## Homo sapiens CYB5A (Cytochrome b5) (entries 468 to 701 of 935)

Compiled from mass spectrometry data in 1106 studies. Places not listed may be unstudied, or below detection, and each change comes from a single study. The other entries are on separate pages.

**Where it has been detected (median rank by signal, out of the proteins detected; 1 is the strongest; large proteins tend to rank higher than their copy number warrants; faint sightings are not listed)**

intracellular in epithelial cells (Pseudomonas aeruginosa with Homo sapiens) | no. 2100 of 4200 (1 study)
BT-20 cells | no. 2500 of 6000 (2 studies, 900 to 4100)
cultured cancer cells | no. 2900 of 8300 (1 study)
neutrophils | no. 2000 of 3800 (2 studies, 1300 to 2600)
ME-1 cells | no. 2400 of 5800 (1 study)
Caki-2 cells | no. 1800 of 3300 (1 study)
imBMEP-A cells | no. 1900 of 3500 (1 study)
bone marrow mesenchymal stem cells | no. 2000 of 4000 (1 study)
CD8+ T cells | no. 1700 of 2600 (1 study)
soleus muscle | no. 2200 of 4700 (2 studies, 2200 to 2300)
NUGC cells | no. 1500 of 2200 (1 study)
peripheral blood leukemia cells | no. 2400 of 5600 (3 studies, 2000 to 2700)
skeletal muscle fibers | no. 1600 of 2400 (3 studies, 1400 to 2000)
SiHa cells (Homo sapiens with Human papillomavirus type 16) | no. 2000 of 3900 (1 study)
pancreatic stellate cells | no. 2100 of 4200 (1 study)
AGS cells | no. 2400 of 5300 (3 studies, 2100 to 3300)
MelJuSo cells | no. 2300 of 5000 (2 studies, 2200 to 2400)
HSB-2 cells | no. 1900 of 3300 (1 study)
DU145 cells | no. 2600 of 6200 (2 studies, 1700 to 3500)
iPSC-derived macrophages | no. 3100 of 9100 (1 study)
RS4;11 cells | no. 2500 of 5800 (1 study)
Hs 578T cells | no. 2500 of 5800 (1 study)
IMR-90 cells | no. 3100 of 8500 (1 study)
iPSC-derived astrocytes | no. 2800 of 6800 (4 studies, 1900 to 3900)
GP2d cells | no. 2600 of 6200 (1 study)
Mast97 cells | no. 3100 of 8700 (1 study)
A549 cells (Homo sapiens with Severe acute respiratory syndrome coronavirus 2) | no. 2100 of 4100 (4 studies, 560 to 3500)
HEL92.1.7 cells | no. 2600 of 5800 (1 study)
HMC3 cells | no. 3000 of 8100 (2 studies, 1700 to 4300)
dental pulp stem cells | no. 2200 of 4400 (1 study)
Hs 766T cells | no. 1800 of 2700 (1 study)
substantia nigra | no. 2400 of 5000 (2 studies, 1900 to 2900)
293T cells (Homo sapiens with Severe acute respiratory syndrome coronavirus 2) | no. 2900 of 7600 (1 study)
Burkitt lymphoma tumor | no. 2300 of 4900 (1 study)
BEAS-2B cells | no. 2400 of 5100 (2 studies, 320 to 4500)
T24 cells | no. 2600 of 5700 (3 studies, 1700 to 2600)
pluripotent stem cells | no. 2600 of 5600 (1 study)
SK-MEL-28 cells | no. 3600 of 11000 (1 study)
memory T cells | no. 2500 of 5500 (1 study)
olfactory mucosa | no. 2000 of 3300 (1 study)
HT-1080 cells | no. 3100 of 8200 (3 studies, 1800 to 6000)
epithelial cells | no. 1800 of 2900 (1 study)
dermal microvascular endothelial cells | no. 2800 of 6700 (2 studies, 1900 to 3700)
ovarian clear cell carcinoma cells | no. 2700 of 6100 (1 study)
THP-1 cells | no. 2400 of 5000 (10 studies, middle half 2200 to 2900)
platelets | no. 2100 of 3600 (2 studies, 1900 to 2300)
SW480 and SW620 cells | no. 2100 of 3700 (1 study)
lymphoblastoid cells | no. 2100 of 3600 (2 studies, 1700 to 2500)
WM239A cells | no. 3000 of 7200 (1 study)
coronary artery endothelial cells | no. 2400 of 4800 (2 studies, 2000 to 2900)
H1299 cells | no. 3000 of 7500 (2 studies, 3000 to 3100)
SKM-1 cells | no. 2700 of 6000 (1 study)
MKL-1 cells (Homo sapiens with Merkel cell polyomavirus) | no. 2200 of 3900 (1 study)
KYSE-270 cells | no. 3200 of 8300 (1 study)
OE19 cells | no. 2000 of 3200 (1 study)
NIH:OVCAR-3 cells | no. 2500 of 4900 (1 study)
thoracic aorta | no. 3000 of 6800 (1 study)
MIA PaCa-2 cells | no. 2800 of 6100 (9 studies, middle half 2100 to 3600)
RPE1 cells | no. 2600 of 5100 (2 studies, 1900 to 3300)
JJN-3 cells | no. 3300 of 8400 (1 study)
cortical organoids | no. 2500 of 4900 (3 studies, 1500 to 2700)
A549 cells (Homo sapiens with Simian adenovirus Y25 with Severe acute respiratory syndrome coronavirus 2) | no. 2900 of 6400 (1 study)
cervical squamous cell carcinoma cells | no. 2900 of 6300 (1 study)
HPAC cells | no. 2800 of 6100 (1 study)
A375R cells | no. 2700 of 5600 (1 study)
HBEC3-KT cells | no. 2500 of 4600 (1 study)
EOL-1 cells | no. 2800 of 5900 (1 study)
umbilical vein endothelial cells | no. 2700 of 5600 (4 studies, 1600 to 3800)
LN-229 cells | no. 2000 of 2900 (1 study)
HK-2 cells (Homo sapiens with Severe acute respiratory syndrome coronavirus 2) | no. 2400 of 4300 (1 study)
SUP-T1 cells | no. 2000 of 3100 (1 study)
colon cancer cells | no. 2900 of 6100 (1 study)
iPSC-derived dopaminergic neurons | no. 3500 of 8800 (1 study)
OKF6/TERT1 cells | no. 2400 of 4100 (1 study)
Ramos cells | no. 2800 of 5500 (4 studies, 1300 to 3000)
iPSC-derived neurons | no. 3000 of 6600 (5 studies, 1200 to 4600)
NCI-H660 cells | no. 3600 of 9500 (1 study)
OCI-AML5 cells | no. 2900 of 5900 (1 study)
ovarian carcinoma | no. 2500 of 4400 (1 study)
iPSC-derived retinal pigment epithelium | no. 3300 of 7600 (1 study)
ABC-1 cells | no. 2200 of 3300 (1 study)
SK-N-BE(2) cells | no. 2800 of 5600 (1 study)
Panc 10.05 cells | no. 2800 of 5500 (1 study)
CD34+ bone marrow cells | no. 2400 of 4100 (1 study)
Purkinje cells | no. 2200 of 3400 (1 study)
melanoma | no. 3300 of 7300 (3 studies, 830 to 3400)
MFM223 and MDA-MB-231 cells | no. 3200 of 6900 (1 study)
articular chondrocytes | no. 3300 of 7200 (1 study)
BT-549 cells | no. 3300 of 7200 (2 studies, 2900 to 3600)
HCCLM3 cells | no. 3000 of 5800 (1 study)
MV4-11 cells | no. 3200 of 6700 (3 studies, 3100 to 3400)
GSC456 glioblastoma stem cells | no. 3300 of 7000 (1 study)
myoblasts (Homo sapiens with Zika virus) | no. 2200 of 3300 (1 study)
kidney tubular epithelial cells | no. 3800 of 9200 (1 study)
THP-1 cells (Homo sapiens with Semliki Forest virus) | no. 2800 of 4900 (1 study)
brain | no. 3000 of 5700 (2 studies, 2200 to 3700)
HFFF-TERT fibroblasts | no. 3300 of 6900 (2 studies, 2800 to 3700)
HCT116 cells | no. 3000 of 6000 (21 studies, middle half 2100 to 3600)
choroid plexus organoids | no. 3100 of 6300 (1 study)
brain microvascular endothelial cells | no. 2700 of 4700 (4 studies, 2200 to 3000)
microglia | no. 3400 of 7200 (1 study)
OVSAHO cells | no. 2800 of 5000 (1 study)
occipital artery | no. 2600 of 4200 (1 study)
SCaBER cells | no. 2900 of 5400 (1 study)
MUTZ-3 cells | no. 2600 of 4200 (1 study)
myoblasts | no. 2300 of 3400 (1 study)
HaCaT cells (Homo sapiens with Human alphaherpesvirus 1) | no. 3100 of 5800 (1 study)
HFFF-TERT fibroblasts (Homo sapiens with Vaccinia virus) | no. 3400 of 6900 (2 studies, 2900 to 3800)
fibroblasts (Homo sapiens with human cytomegalovirus) | no. 3300 of 6600 (1 study)
Flp-In 293 cells | no. 3600 of 7700 (1 study)
SK-N-BE(2) cells (Homo sapiens with Human alphaherpesvirus 3) | no. 3100 of 5600 (1 study)
A549-hACE2 cells | no. 3400 of 6700 (1 study)
SU.86.86 cells | no. 3700 of 7900 (1 study)
A549-hACE2 cells (Homo sapiens with Severe acute respiratory syndrome coronavirus 2) | no. 3400 of 6700 (1 study)
PL-21 cells | no. 3200 of 5700 (1 study)
acute myeloid leukemia cells | no. 2700 of 4300 (1 study)
fibroblasts (Homo sapiens with Murine respirovirus) | no. 3600 of 7300 (1 study)
1BR3-hTERT cells | no. 3700 of 7400 (1 study)
B cells | no. 3000 of 4900 (2 studies, 1800 to 4200)
Ewing sarcoma xenograft tumors (Homo sapiens with Mus musculus) | no. 3200 of 5600 (1 study)
ES-2 cells | no. 3000 of 4800 (1 study)
naive T cells | no. 3200 of 5400 (1 study)
OCI-AML2 cells | no. 3200 of 5200 (2 studies, 3000 to 3300)
CD4+CCR6+ T cells | no. 3100 of 5000 (1 study)
OCI-AML3 cells | no. 3400 of 6000 (1 study)
SW620 cells | no. 3800 of 7200 (2 studies, 3500 to 4000)
THP-1 macrophages (Homo sapiens with Vaccinia virus) | no. 3800 of 7200 (1 study)
HFFF-TERT fibroblasts (Homo sapiens with Human betaherpesvirus 5) | no. 3900 of 7800 (1 study)
HFFF2 cells (Homo sapiens with Human betaherpesvirus 5) | no. 3700 of 6800 (1 study)
AC16 cells (Homo sapiens with Severe acute respiratory syndrome coronavirus 2) | no. 2900 of 4400 (1 study)
hippocampus | no. 2900 of 4200 (1 study)
KURAMOCHI cells | no. 3200 of 5100 (1 study)
LGG275 astrocytoma cells | no. 3300 of 5300 (1 study)
mesangial cells | no. 3700 of 6800 (1 study)
iPSC-derived neuronal cells | no. 4000 of 7600 (1 study)
fibroblasts (Homo sapiens with Human betaherpesvirus 5) | no. 3800 of 6900 (1 study)
bone marrow plasma cells | no. 3200 of 4900 (2 studies, 2600 to 3900)
143B cells | no. 3100 of 4500 (1 study)
SK-N-SH cells (Homo sapiens with Severe acute respiratory syndrome coronavirus 2) | no. 3200 of 4600 (1 study)
A375 cells | no. 3600 of 6200 (10 studies, middle half 2500 to 4600)
temporal cortex | no. 3200 of 4800 (2 studies, 2900 to 3600)
HEL cells | no. 3500 of 5500 (1 study)
BT-474 cells | no. 3700 of 6100 (3 studies, 890 to 3700)
peripheral blood mononuclear cells | no. 3700 of 6300 (3 studies, 1700 to 4100)
ARPE-19 cells | no. 3800 of 6600 (2 studies, 2200 to 5500)
KMS-34 cells | no. 3200 of 4700 (1 study)
AML blasts | no. 3600 of 5800 (2 studies, 3000 to 4200)
UM-UC-3 cells | no. 3400 of 5200 (1 study)
PSN1 cells | no. 4500 of 8900 (1 study)
tumor | no. 3800 of 6200 (1 study)
iPSC-derived astrocytes (Homo sapiens with JC polyomavirus) | no. 4200 of 7600 (1 study)
LPS141 cells | no. 4400 of 8200 (1 study)
iPSC-derived midbrain progenitor cells | no. 4000 of 6700 (1 study)
cultured breast cell line | no. 4100 of 6900 (1 study)
iPSC-derived neural cells | no. 4500 of 8300 (1 study)
HFFF-TERT fibroblasts (Homo sapiens with human cytomegalovirus) | no. 4300 of 7300 (1 study)
K562 cells | no. 3900 of 6200 (8 studies, middle half 3200 to 4100)
renal proximal tubular epithelial cells (Homo sapiens with BK polyomavirus) | no. 4400 of 7500 (1 study)
K029A cells | no. 4000 of 6300 (1 study)
KM12 cells | no. 4200 of 6700 (1 study)
lymphoma cell lines | no. 4900 of 9100 (1 study)
MOLT-4 cells | no. 4100 of 6100 (1 study)
BLM cells | no. 4600 of 7700 (1 study)
U-937 cells | no. 4000 of 5800 (1 study)
CD34+ hematopoietic stem/progenitor cells | no. 4500 of 7000 (1 study)
AsPC-1 cells | no. 4400 of 6700 (1 study)
NALM-6 cells | no. 4900 of 8100 (1 study)
SW1990 cells | no. 4600 of 7000 (1 study)
HFFF2 cells | no. 4500 of 6700 (1 study)
osteoblasts | no. 4700 of 7100 (1 study)
embryoid bodies | no. 4800 of 7200 (1 study)
renal proximal tubular epithelial cells | no. 4900 of 7500 (1 study)
urothelial cells (Homo sapiens with BK polyomavirus) | no. 5000 of 7500 (1 study)
giant cell tumor of bone cells | no. 4900 of 7000 (1 study)
LP-1 cells | no. 5300 of 8100 (1 study)
T-ALL cells | no. 5100 of 7500 (1 study)

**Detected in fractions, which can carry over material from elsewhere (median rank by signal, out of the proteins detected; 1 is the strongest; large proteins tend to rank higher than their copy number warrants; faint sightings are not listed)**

liver, microsomes | no. 24 of 3800 (1 study)
liver, RIPA-soluble fraction | no. 49 of 2200 (1 study)
liver, S9 fraction | no. 38 of 850 (1 study)
P493-6 cells, membranes | no. 75 of 2700 (1 study)
IMR-5 cells, plasma membrane | no. 110 of 4500 (1 study)
liver, low-speed pellet | no. 110 of 3600 (1 study)
NBL-S cells, plasma membrane | no. 130 of 4800 (1 study)
adipocytes, extracellular vesicles | no. 61 of 920 (1 study)
SK-N-BE(2)-C cells, plasma membrane | no. 150 of 4900 (1 study)
U2OS cells, mitochondria-enriched membranes | no. 140 of 3900 (1 study)
HEK293T cells, REEP5-positive ER membrane vesicles | no. 130 of 3700 (1 study)
MRC-5 cells, extracellular vesicles | no. 66 of 830 (1 study)
Kelly cells, plasma membrane | no. 140 of 3400 (1 study)
SH-SY5Y cells, plasma membrane | no. 180 of 4600 (1 study)
lung, soluble fraction | no. 130 of 2300 (1 study)
kidney tubulointerstitium, cellular fraction | no. 130 of 2000 (1 study)
primary hepatocytes, culture medium | no. 92 of 870 (1 study)
ARPE-19 cells, late endosomes | no. 160 of 2400 (1 study)
glomerulus, cellular fraction | no. 160 of 2300 (1 study)
NLF cells, plasma membrane | no. 230 of 4300 (1 study)
U2OS cells, mitochondrial membranes | no. 230 of 3600 (1 study)
NB-EBC1 cells, plasma membrane | no. 280 of 5000 (1 study)
liver, RIPA-insoluble fraction | no. 160 of 1600 (1 study)
trophectoderm stem cells, nanovesicles | no. 190 of 2100 (1 study)
neuroblastoma xenograft, plasma membrane | no. 310 of 4300 (1 study)
fibroblasts, mitochondria-enriched membranes | no. 260 of 3100 (1 study)
lung, extracellular vesicles | no. 210 of 1800 (1 study)
ascites, extracellular vesicles | no. 310 of 2900 (1 study)
breast adipose tissue, extracellular vesicles | no. 290 of 2300 (1 study)
induced pluripotent stem cells, mitochondria-enriched membranes | no. 370 of 3300 (1 study)
HEK293T cells, SEC61b-positive ER membrane vesicles | no. 270 of 1700 (1 study)
SK-N-AS cells, plasma membrane | no. 460 of 4400 (1 study)
MDA-MB-231 cells, membranes | no. 460 of 4300 (1 study)
HEK293T cells, microsomes | no. 570 of 6400 (1 study)
ARPE-19 cells, early endosomes | no. 370 of 2600 (1 study)
MRC-5 cells, membranes | no. 410 of 2800 (1 study)
A549 cells, late endosomes (Homo sapiens with Influenza A virus) | no. 710 of 7200 (1 study)
adipocytes, mitochondria | no. 380 of 2000 (1 study)
lung, insoluble fraction | no. 340 of 1400 (1 study)
myoblasts, membranes | no. 510 of 3000 (1 study)
A549 cells, early endosomes (Homo sapiens with Influenza A virus) | no. 890 of 7400 (1 study)
umbilical vein endothelial cells, mitochondria | no. 580 of 2900 (1 study)
MCF7 cells, membrane and organelle fraction | no. 460 of 1800 (1 study)
HEK293 cells, mitochondria | no. 770 of 5200 (4 studies, 580 to 1400)
HEK293F cells, microsomes | no. 690 of 3500 (1 study)
HEK293T cells, mitochondria | no. 680 of 2800 (2 studies, 640 to 710)
LS1034 cells, culture medium | no. 980 of 5700 (1 study)
SK-BR-3 cells, membranes | no. 640 of 2500 (1 study)
cerebral cortex, microvessels | no. 1000 of 6100 (1 study)
retinal pigment epithelium, mitochondria-enriched fraction | no. 850 of 4100 (1 study)
retina, RIPA buffer extract | no. 900 of 4600 (1 study)
virions (Human betaherpesvirus 5 with Homo sapiens) | no. 750 of 2800 (1 study)
BxPC-3 cells, culture medium | no. 760 of 2600 (1 study)
rhabdomyosarcoma cells, membranes | no. 1000 of 4500 (1 study)
glioblastoma cells, mitochondria-associated membranes | no. 1300 of 7500 (1 study)
SW480 cells, culture medium | no. 1100 of 5100 (1 study)
HEK293 cells, soluble fraction | no. 1000 of 4200 (1 study)
BEAS-2B cells, cytoplasm | no. 1100 of 3800 (1 study)